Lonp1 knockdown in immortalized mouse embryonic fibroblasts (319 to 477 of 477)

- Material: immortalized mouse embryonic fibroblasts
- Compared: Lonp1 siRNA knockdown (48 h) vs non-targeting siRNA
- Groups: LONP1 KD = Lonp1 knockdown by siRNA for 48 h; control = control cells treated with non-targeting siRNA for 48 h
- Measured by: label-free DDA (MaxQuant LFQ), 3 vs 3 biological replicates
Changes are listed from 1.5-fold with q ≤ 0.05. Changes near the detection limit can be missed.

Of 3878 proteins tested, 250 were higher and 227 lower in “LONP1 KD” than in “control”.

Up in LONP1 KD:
{"gene name": "Hspd1", "factor": "1.6×"}
{"gene name": "Mrps22", "factor": "1.6×"}
{"gene name": "Mrps17", "factor": "1.6×"}
{"gene name": "Gsr", "factor": "1.6×"}
{"gene name": "Rrm1", "factor": "1.6×"}
{"gene name": "Armh3", "factor": "1.6×"}
{"gene name": "Rfc1", "factor": "1.6×"}
{"gene name": "Chd8", "factor": "1.6×"}
{"gene name": "Idh3g", "factor": "1.6×"}
{"gene name": "Cc2d1b", "factor": "1.6×"}
{"gene name": "Yars2", "factor": "1.6×"}
{"gene name": "Mrpl47", "factor": "1.6×"}
{"gene name": "Pdhb", "factor": "1.6×"}
{"gene name": "Cpt2", "factor": "1.6×"}
{"gene name": "Mccc1", "factor": "1.6×"}
{"gene name": "Praf2", "factor": "1.5×"}
{"gene name": "Acadvl", "factor": "1.5×"}
{"gene name": "Ociad1", "factor": "1.5×"}
{"gene name": "Atp6v1h", "factor": "1.5×"}
{"gene name": "Nfu1", "factor": "1.5×"}
{"gene name": "Hmga2", "factor": "1.5×"}
{"gene name": "Chchd2", "factor": "1.5×"}
{"gene name": "Grpel1", "factor": "1.5×"}
{"gene name": "Suclg1", "factor": "1.5×"}
{"gene name": "Ppm1g", "factor": "1.5×"}
{"gene name": "Golim4", "factor": "1.5×"}

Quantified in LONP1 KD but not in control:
{"symbol": "Ube2e2/Ube2e3", "replicates detected": "3/3"}
{"symbol": "Cdkal1", "replicates detected": "3/3"}
{"symbol": "Samd4b", "replicates detected": "3/3"}
{"symbol": "Nsun5", "replicates detected": "3/3"}
{"symbol": "Nrf1", "replicates detected": "3/3"}
{"symbol": "Nit1", "replicates detected": "3/3"}
{"symbol": "Atg4b", "replicates detected": "3/3"}
{"symbol": "Coasy", "replicates detected": "3/3"}
{"symbol": "Dhx33", "replicates detected": "3/3"}
{"symbol": "Utp11", "replicates detected": "3/3"}
{"symbol": "Chchd1", "replicates detected": "3/3"}
{"symbol": "Ammecr1/Ammecr1l", "replicates detected": "3/3"}
{"symbol": "Sirt2", "replicates detected": "3/3"}
{"symbol": "Vps41", "replicates detected": "3/3"}
{"symbol": "Ptpmt1", "replicates detected": "3/3"}
{"symbol": "Zrsr2/Zrsr2-ps1", "replicates detected": "3/3"}
{"symbol": "Rassf1", "replicates detected": "3/3"}
{"symbol": "Mrrf", "replicates detected": "3/3"}
{"symbol": "Adat3", "replicates detected": "3/3"}
{"symbol": "Ptgr3", "replicates detected": "3/3"}
{"symbol": "Clpb", "replicates detected": "3/3"}
{"symbol": "Uqcc1", "replicates detected": "3/3"}
{"symbol": "Ppfia2", "replicates detected": "3/3"}
{"symbol": "Atg12", "replicates detected": "3/3"}
{"symbol": "Prkd2", "replicates detected": "3/3"}
{"symbol": "Tpgs1", "replicates detected": "3/3"}
{"symbol": "Eef1akmt1", "replicates detected": "3/3"}
{"symbol": "Pnisr", "replicates detected": "3/3"}
{"symbol": "Cenpk", "replicates detected": "3/3"}
{"symbol": "Zfhx3", "replicates detected": "3/3"}
{"symbol": "Med20", "replicates detected": "3/3"}
{"symbol": "Maz", "replicates detected": "3/3"}
{"symbol": "Brd7", "replicates detected": "3/3"}
{"symbol": "Plscr1", "replicates detected": "3/3"}
{"symbol": "Flcn", "replicates detected": "3/3"}
{"symbol": "Abhd11", "replicates detected": "3/3"}
{"symbol": "Daxx", "replicates detected": "3/3"}
{"symbol": "Clasrp", "replicates detected": "3/3"}
{"symbol": "Hdac4", "replicates detected": "3/3"}
{"symbol": "Ddx55", "replicates detected": "3/3"}
{"symbol": "Bud13", "replicates detected": "3/3"}
{"symbol": "Hmg20b", "replicates detected": "3/3"}
{"symbol": "Gtf2h2", "replicates detected": "3/3"}
{"symbol": "Cept1", "replicates detected": "3/3"}
{"symbol": "Eipr1", "replicates detected": "3/3"}
{"symbol": "Pias1", "replicates detected": "3/3"}
{"symbol": "Agpat3", "replicates detected": "3/3"}
{"symbol": "Gpatch4", "replicates detected": "3/3"}
{"symbol": "Mocs1", "replicates detected": "3/3"}
{"symbol": "Rbm34", "replicates detected": "3/3"}
{"symbol": "Mrpl20", "replicates detected": "3/3"}
{"symbol": "Ciao3", "replicates detected": "3/3"}
{"symbol": "Bckdha", "replicates detected": "3/3"}
{"symbol": "Atp6v0a2", "replicates detected": "3/3"}
{"symbol": "Dna2", "replicates detected": "3/3"}
{"symbol": "Coq3", "replicates detected": "3/3"}
{"symbol": "Dok1", "replicates detected": "3/3"}
{"symbol": "Spryd7", "replicates detected": "3/3"}
{"symbol": "Klf5", "replicates detected": "3/3"}
{"symbol": "Senp2", "replicates detected": "3/3"}
{"symbol": "Drosha", "replicates detected": "3/3"}
{"symbol": "Ldb1", "replicates detected": "3/3"}
{"symbol": "Rfx1/Rfx2/Rfx3", "replicates detected": "3/3"}
{"symbol": "Cyhr1", "replicates detected": "3/3"}
{"symbol": "Dhx40", "replicates detected": "3/3"}

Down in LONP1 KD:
{"gene": "Cryab", "factor": "1.6×"}
{"gene": "Cops8", "factor": "1.6×"}
{"gene": "Myadm", "factor": "1.6×"}
{"gene": "Fblim1", "factor": "1.5×"}
{"gene": "Itgav", "factor": "1.5×"}
{"gene": "Fhl3", "factor": "1.5×"}
{"gene": "Med1", "factor": "1.5×"}
{"gene": "Csrp1", "factor": "1.5×"}
{"gene": "Eml4", "factor": "1.5×"}
{"gene": "Atg7", "factor": "1.5×"}
{"gene": "Idi1", "factor": "1.5×"}
{"gene": "Arpc5", "factor": "1.5×"}
{"gene": "Aif1l", "factor": "1.5×"}
{"gene": "Lypla1", "factor": "1.5×"}
{"gene": "Urb1", "factor": "1.5×"}
{"gene": "Celf2", "factor": "1.5×"}
{"gene": "Afap1", "factor": "1.5×"}

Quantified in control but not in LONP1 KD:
{"gene name": "Tubgcp4", "replicates detected": "3/3"}
{"gene name": "Sh3pxd2a", "replicates detected": "3/3"}
{"gene name": "Obsl1", "replicates detected": "3/3"}
{"gene name": "Ccz1", "replicates detected": "3/3"}
{"gene name": "Polr1h", "replicates detected": "3/3"}
{"gene name": "Rab4b", "replicates detected": "3/3"}
{"gene name": "Stx4", "replicates detected": "3/3"}
{"gene name": "Ccdc32", "replicates detected": "3/3"}
{"gene name": "Fmnl1", "replicates detected": "3/3"}
{"gene name": "Lrrc20", "replicates detected": "3/3"}
{"gene name": "Fam118a", "replicates detected": "3/3"}
{"gene name": "Sp2", "replicates detected": "3/3"}
{"gene name": "Plekhf1", "replicates detected": "3/3"}
{"gene name": "Snapin", "replicates detected": "3/3"}
{"gene name": "Pdcl", "replicates detected": "3/3"}
{"gene name": "Myo1d", "replicates detected": "3/3"}
{"gene name": "Senp1", "replicates detected": "3/3"}
{"gene name": "Rnf126", "replicates detected": "3/3"}
{"gene name": "Tgfbr2", "replicates detected": "3/3"}
{"gene name": "Ints8", "replicates detected": "3/3"}
{"gene name": "Tars2", "replicates detected": "3/3"}
{"gene name": "Kif13a", "replicates detected": "3/3"}
{"gene name": "Rnf7", "replicates detected": "3/3"}
{"gene name": "Ccdc102a", "replicates detected": "3/3"}
{"gene name": "Grem1/Grem2", "replicates detected": "3/3"}
{"gene name": "Phaf1", "replicates detected": "3/3"}
{"gene name": "Nsd3", "replicates detected": "3/3"}
{"gene name": "Ints15", "replicates detected": "3/3"}
{"gene name": "Rilpl1", "replicates detected": "3/3"}
{"gene name": "Amfr", "replicates detected": "3/3"}
{"gene name": "Slmap", "replicates detected": "3/3"}
{"gene name": "Q91V76", "replicates detected": "3/3"}
{"gene name": "Msln", "replicates detected": "3/3"}
{"gene name": "Gtse1", "replicates detected": "3/3"}
{"gene name": "Ndufa7", "replicates detected": "3/3"}
{"gene name": "Optn", "replicates detected": "3/3"}
{"gene name": "Trappc1", "replicates detected": "3/3"}
{"gene name": "Exoc6", "replicates detected": "3/3"}
{"gene name": "Mex3d/Mex3b/Mex3c", "replicates detected": "3/3"}
{"gene name": "Parg", "replicates detected": "3/3"}
{"gene name": "Wdr59", "replicates detected": "3/3"}
{"gene name": "Mapkap1", "replicates detected": "3/3"}
{"gene name": "Bltp3b", "replicates detected": "3/3"}
{"gene name": "Tmem87a", "replicates detected": "3/3"}
{"gene name": "Alg11", "replicates detected": "3/3"}
{"gene name": "Snx24", "replicates detected": "3/3"}
{"gene name": "Rbl1", "replicates detected": "3/3"}
{"gene name": "Pggt1b", "replicates detected": "3/3"}
{"gene name": "Ntan1", "replicates detected": "3/3"}
{"gene name": "Kyat3", "replicates detected": "3/3"}
{"gene name": "Znf609", "replicates detected": "3/3"}